## Q8SCY5 PHIKZ177 in Pseudomonas phage phiKZ

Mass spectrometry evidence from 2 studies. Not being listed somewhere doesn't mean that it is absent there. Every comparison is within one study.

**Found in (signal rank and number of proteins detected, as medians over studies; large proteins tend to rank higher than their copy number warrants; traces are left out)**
* cultured cells (Pseudomonas aeruginosa with Pseudomonas phage phiKZ): no. 900 of 3000 (2 studies, 280 to 1500)
* cultured cells: no. 2300 of 3300 (1 study)

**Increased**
* Pseudomonas aeruginosa cells grown in culture; phiKZ infection (5 min) vs uninfected, without Juk: 2.7x (n=3)